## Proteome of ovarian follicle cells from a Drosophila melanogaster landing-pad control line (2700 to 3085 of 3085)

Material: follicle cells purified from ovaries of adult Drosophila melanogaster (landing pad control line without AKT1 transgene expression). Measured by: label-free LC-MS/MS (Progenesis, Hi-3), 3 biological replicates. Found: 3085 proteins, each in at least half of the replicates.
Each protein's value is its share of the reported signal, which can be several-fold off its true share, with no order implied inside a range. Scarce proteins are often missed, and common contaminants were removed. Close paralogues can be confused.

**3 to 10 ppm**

| Gene or accession | Name |
| --- | --- |
| 10334684 | ligatin |
| 116007328 | CG31731, isoform B |
| 116007510 | Nipped-B, isoform F |
| 116008309 |  |
| 1199514 | suppressor of fused |
| 12044363 | 1-cys peroxiredoxin DPx-2540-1 |
| 124248376 |  |
| 12597263 | echinoid |
| 1335781 |  |
| 1478052 | cytochrome P450 monooxygenase, partial |
| 15291205 |  |
| 15291629 |  |
| 15291953 |  |
| 157382852 | maleless |
| 157800 | laminin A chain |
| 157816414 |  |
| 158189 | protein tyrosine phosphatase (DPTP) precursor |
| 159153542 |  |
| 159884225 |  |
| 161076484 | CG1513, isoform A |
| 161077455 | Unc-89, isoform C |
| 161077498 | RhoGAP1A, isoform A |
| 161077796 | strawberry notch, isoform D |
| 161083744 | omega, isoform G |
| 162944764 |  |
| 16768310 |  |
| 17136406 | prune |
| 17136494 | aubergine, isoform A |
| 17136788 | latheo, isoform A |
| 17136858 | upstream of RpII140, isoform A |
| 17136974 | pavarotti |
| 17137010 | Calpain-A, isoform B |
| 17137094 | relish, isoform A |
| 17137196 | Lissencephaly-1, isoform A |
| 17137252 | viking, isoform A |
| 17137310 | congested-like trachea, isoform A |
| 17137390 | kraken, isoform A |
| 17137652 | Rab escort protein |
| 17137734 | gamma-soluble NSF attachment protein |
| 17137800 | Sema-2a, isoform A |
| 17647301 | cyclophilin-33 |
| 17647501 | hexosaminidase 1, isoform A |
| 17648123 | yellow-g |
| 17737286 | protein phosphatase V, isoform A |
| 17737553 | heat shock protein 23, isoform A |
| 17737941 | heat shock protein cognate 2 |
| 17737957 | suppressor of hairy wing, isoform A |
| 17738139 | centaurin beta 1A, isoform A |
| 17862068 |  |
| 17864406 | lobe |
| 17864654 | will die slowly, isoform A |
| 17933498 | cytochrome P450-4g1 |
| 17946406 |  |
| 17975557 | Calcium/calmodulin-dependent protein kinase I, isoform G |
| 18858075 |  |
| 18858099 |  |
| 18858105 |  |
| 18858107 | lethal (1) G0232, isoform A |
| 18858177 |  |
| 18859793 | transport and golgi organization 4 |
| 18921097 | CG4293, isoform A |
| 189458947 |  |
| 194353280 |  |
| 194353338 |  |
| 19527895 |  |
| 19920434 | galectin, isoform A |
| 19920436 | CG11377, isoform A |
| 19920446 | Tbc1d15-17, isoform A |
| 19920478 |  |
| 19920510 | tRNA-guanine transglycosylase |
| 19920598 | CG3077, isoform A |
| 19920676 | Trehalose-6-phosphate synthase 1 |
| 19920714 | CG8892, isoform D |
| 19920754 |  |
| 19921094 |  |
| 19921156 | cyclin Y, isoform A |
| 19921362 | NC2beta |
| 19921364 | lethal (2) 35Bc, isoform A |
| 19921494 |  |
| 19921826 |  |
| 19921856 |  |
| 19921940 |  |
| 19922218 |  |
| 19922324 | GalNAc-T1, isoform A |
| 19922328 |  |
| 19922416 |  |
| 19922550 | Autophagy-specific gene 7, isoform A |
| 19922560 | GDI interacting protein 3, isoform D |
| 19922680 |  |
| 19922760 |  |
| 19922840 | NTF2-related export protein 1 |
| 19922846 | yantar |
| 19922892 |  |
| 19922912 |  |
| 201065869 |  |
| 201066183 |  |
| 20129115 | CG14614, isoform A |
| 20129507 | Smg5, isoform A |
| 20129913 | CG8520, isoform A |
| 20129977 | peanuts |
| 20130167 | CG9864, isoform A |
| 20130331 | morula |
| 20130415 |  |
| 20151675 |  |
| 20269870 | phosphatidylinositol 4-kinase type II alpha |
| 20301938 | CG31729, isoform B |
| 206564687 |  |
| 209417962 |  |
| 21064173 |  |
| 21064371 |  |
| 21355171 |  |
| 21355377 | Cyclin-dependent kinase subunit 85A, isoform A |
| 21355481 | peroxin 16 |
| 21355687 |  |
| 21355711 |  |
| 21355757 |  |
| 21355991 | Bax Inhibitor-1, isoform A |
| 21356053 | ceramide transfer protein, isoform A |
| 21356083 | CG1115, isoform A |
| 21356337 | reduction in Cnn dots 5 |
| 21356765 | CG8602, isoform A |
| 21356877 | PCI domain-containing protein 2 |
| 21356879 | CG11660, isoform A |
| 21356995 | mediator complex subunit 4 |
| 21356997 | CG4848, isoform A |
| 21357051 |  |
| 21357085 |  |
| 21357371 |  |
| 21357435 |  |
| 21357685 | CG7139, isoform A |
| 21357687 |  |
| 21357849 | CG12004, isoform A |
| 21357863 | scramblase 2 |
| 21357871 |  |
| 21358245 |  |
| 21358289 | thoc6, isoform A |
| 21428364 |  |
| 21429190 |  |
| 21430078 |  |
| 21430838 |  |
| 21430882 |  |
| 218505853 |  |
| 219990765 |  |
| 22024255 |  |
| 22026837 | lipin, isoform A |
| 22026843 |  |
| 221329991 |  |
| 221330053 | maltase A6 |
| 221330403 | CG42351, isoform C |
| 221331205 | TBP-associated factor 4, isoform E |
| 221377925 | CG1427, isoform C |
| 225543686 |  |
| 226423962 |  |
| 237681237 |  |
| 242397519 |  |
| 24580731 | arouser, isoform A |
| 24581119 |  |
| 24581944 |  |
| 24582145 | stathmin, isoform C |
| 24582356 |  |
| 24583283 | chico, isoform A |
| 24583364 | CG31715, isoform A |
| 24583764 | CG6686, isoform A |
| 24584683 | gluon |
| 24586105 | serpin 42Da, isoform B |
| 24639056 | CG11412, isoform C |
| 24639109 | rush hour |
| 24639216 | Rabconnectin-3B |
| 24639222 | CG11596, isoform C |
| 24639949 |  |
| 24640488 |  |
| 24641014 | flapwing, isoform A |
| 24641722 | CG15743, isoform A |
| 24641841 | CG9940, isoform A |
| 24642175 | shattered, isoform A |
| 24642763 |  |
| 24642830 | integrator 2 |
| 24643286 | gamma-tubulin ring protein 84, isoform A |
| 24643294 | Tao, isoform D |
| 24644388 | MLF1-adaptor molecule |
| 24644599 | CG10277, isoform A |
| 24644766 |  |
| 24644932 | lodestar |
| 24645413 | vacuolar protein sorting 45 |
| 24645492 |  |
| 24645751 | transcription factor TFIIFbeta |
| 24646312 | toys are us |
| 24646553 | mitochondrial ribosomal protein S21, isoform A |
| 24647146 |  |
| 24647193 |  |
| 24647383 | asunder |
| 24648183 | CG5316, isoform B |
| 24648231 | nucleoporin 58 |
| 24648619 |  |
| 24650070 | vacuolar protein sorting 33B |
| 24650658 | rapsynoid |
| 24650670 | CG5611, isoform A |
| 24650935 | Cullin-5 |
| 24651589 |  |
| 24651986 | suppressor of variegation 2-10, isoform I |
| 24652011 |  |
| 24654215 | picot, isoform B |
| 24654592 | CG16940, isoform C |
| 24655082 | CG10924, isoform A |
| 24655366 | proliferation disrupter |
| 24655610 | CG11961, isoform A |
| 24656024 |  |
| 24656137 |  |
| 24656200 | Prolyl-tRNA synthetase, isoform A |
| 24656811 | YT521-B, isoform A |
| 24657292 | transport and golgi organization 11, isoform A |
| 24657303 | endoplasmic reticulum oxidoreductin-1-like |
| 24658076 | Mesoderm-expressed 4, isoform A |
| 24658177 |  |
| 24662032 | TBP-associated factor 2, isoform A |
| 24663332 | vihar |
| 24663893 | Liprin-beta, isoform A |
| 24664652 | CG7945, isoform A |
| 24665099 | lethal (3) 72Dp |
| 24665977 | enhancer of decapping 3 |
| 24667285 | CG17233, isoform C |
| 24667346 | polo, isoform A |
| 24667722 | CG3680, isoform A |
| 24667933 | integrin linked kinase, isoform A |
| 24667999 | CG7632, isoform A |
| 24668076 | syntaxin 7, isoform A |
| 24668519 |  |
| 24762413 | within bgcn |
| 24762728 | CG12848, isoform A |
| 25012798 | RE72291p, partial |
| 260310527 |  |
| 281183417 |  |
| 281361391 | polychaetoid, isoform J |
| 281362141 |  |
| 281363313 | Myb-interacting protein 120, isoform B |
| 281364407 | CG2950, isoform D |
| 28317155 | LD09009p, partial |
| 284515842 |  |
| 28571100 | CG2930, isoform A |
| 28571148 |  |
| 28571505 |  |
| 28571758 | Peroxinectin-like |
| 28571878 | CG33096, isoform C |
| 28572961 |  |
| 28573123 | mediator complex subunit 6, isoform B |
| 28573444 |  |
| 28573698 |  |
| 28573824 | reduction in Cnn dots 1, isoform B |
| 28573956 | CG8080, isoform A |
| 28574109 | CG4658, isoform A |
| 28574259 | CG31793, isoform A |
| 28574326 | severas |
| 28574422 | CG5068, isoform A |
| 28574514 | reps, isoform A |
| 28574640 | iso glutaminyl cyclase, isoform B |
| 28574894 | integrator 9 |
| 304376361 |  |
| 320542320 | CoRest, isoform G |
| 320545256 | CG10195, isoform B |
| 323301258 |  |
| 33589428 |  |
| 386764252 | CG43154, isoform C |
| 386764365 | transport and golgi organization 2, isoform B |
| 386765102 | neprilysin 2, isoform B |
| 386765228 | TBP-associated factor 1, isoform E |
| 386765264 | alpha-Esterase-10, isoform C |
| 386765727 | abelson interacting protein, isoform D |
| 386768473 | inactivation no afterpotential D, isoform B |
| 386769973 | dynamin associated protein 160, isoform D |
| 40215831 |  |
| 404864 |  |
| 442614961 | phosphatidylinositol 4-kinase III alpha, isoform D |
| 442615312 | CG34417, isoform T |
| 442619112 | senescence marker protein-30, isoform C |
| 442619979 | CG4662, isoform D |
| 442620000 | CG4562, isoform E |
| 442620937 | CG5794, isoform H |
| 442621123 | dihydroxyacetone phosphate acyltransferase, isoform C |
| 442623918 | Autophagy-specific gene 9, isoform B |
| 442626249 | CG9044, isoform C |
| 442626732 | CG8475, isoform C |
| 442627415 | SCAR, isoform D |
| 442629130 | enhancer of bithorax, isoform H |
| 442629373 | CG9153, isoform C |
| 442630117 | ensconsin, isoform K |
| 442632650 | CG5830, isoform B |
| 45549207 | nuclear RNA export factor 2, isoform A |
| 45550533 | gryzun |
| 45550808 |  |
| 45552053 | longitudinals lacking, isoform P |
| 45553209 | asparagine synthetase |
| 4584564 |  |
| 62472238 | scaf6, isoform A |
| 62484450 | alan shepard, isoform A |
| 66770891 |  |
| 6967179 | dp115 protein |
| 85724824 | drop dead |
| 85726445 |  |

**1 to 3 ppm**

| Id | Protein |
| --- | --- |
| 13124684 | Copia protein |
| 157804 | laminin B2 chain |
| 161078152 | CG12945, isoform B |
| 16184174 |  |
| 1667486 | LK6 protein kinase |
| 17136902 | cAMP-dependent protein kinase 1, isoform D |
| 17137616 | TAR DNA-binding protein-43 homolog, isoform B |
| 17737298 | downstream of raf1 |
| 17737439 | cytochrome P450-9b2 |
| 17865825 | fusilli, isoform D |
| 17933720 | vulcan, isoform A |
| 18033962 |  |
| 18858097 | Golgi-localized, gamma-adaptin ear containing, ARF binding protein |
| 18858131 |  |
| 18858235 |  |
| 18859897 |  |
| 18859917 | Actin-related protein 8 |
| 18859949 |  |
| 18921143 | integrator 4 |
| 19920722 | CG31650, isoform C |
| 19920726 |  |
| 19921226 |  |
| 19921524 |  |
| 19921756 |  |
| 19922376 |  |
| 19922606 | hippo, isoform A |
| 20130319 |  |
| 20130365 | unconventional prefoldin RPB5 interactor |
| 20151293 |  |
| 20151317 |  |
| 21355269 | CG3408, isoform A |
| 21356289 |  |
| 21356627 |  |
| 21357263 | CG12267, isoform A |
| 21358009 | mediator complex subunit 11 |
| 21358273 |  |
| 221330252 | combgap, isoform J |
| 221330434 | CG10737, isoform T |
| 221330708 | thoc7, isoform A |
| 221330840 | CG14985, isoform B |
| 24584413 | lethal (2) 35Cc, isoform A |
| 24640717 |  |
| 24640781 |  |
| 24644259 | inositol 1,4,5,-tris-phosphate receptor, isoform B |
| 24644438 |  |
| 24649301 | DNA polymerase epsilon |
| 24649556 | Seryl-tRNA synthetase-like insect mitochondrial protein |
| 24649933 |  |
| 24651092 | CAP-D2 condensin subunit |
| 24655085 | phosphoenolpyruvate carboxykinase, isoform A |
| 24666065 | CG7460, isoform B |
| 24762519 | integrator 1 |
| 255958326 |  |
| 281362661 | CG5521, isoform B |
| 28571201 | golgi microtubule-associated protein, isoform A |
| 28571654 | CG14721, isoform A |
| 28573574 | CG8929, isoform B |
| 28574774 | CG10880, isoform A |
| 311727 | su(wa) protein |
| 320545415 | CG7971, isoform F |
| 386766410 | Esyt2, isoform C |
| 442616042 | CG1847, isoform C |
| 442616184 | multiple edematous wings, isoform C |
| 442617562 | CG31550, isoform D |
| 442632355 | Trithorax-like, isoform K |
| 442633942 | golgi complex-localized glycoprotein 1, isoform B |
| 45550410 | CG7741, isoform A |
| 45550665 | CG6597, isoform A |
| 45550861 |  |
| 45554544 | Trf4-1, isoform E |
| 62472454 | bocksbeutel, isoform B |
| 85724746 | CG17471, isoform B |

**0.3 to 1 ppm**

| Id | Name |
| --- | --- |
| 158214 | Dras2 protein |
| 161077138 | mrj, isoform E |
| 19920928 |  |
| 21355851 | kermit, isoform A |
| 21356715 |  |
| 21358207 |  |
| 21483444 |  |
| 21744249 |  |
| 24643838 | CG12582, isoform A |
| 24657262 | phosphopantothenoylcysteine decarboxylase |
| 28574241 | mediator complex subunit 14, isoform A |
| 28574860 | CG18135, isoform D |
| 442629121 | CG7028, isoform B |
| 85815841 | DNA ligase III |

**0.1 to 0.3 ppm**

| Gene or accession | Protein name |
| --- | --- |
| 221458705 | CG31145, isoform C |
| 532691856 |  |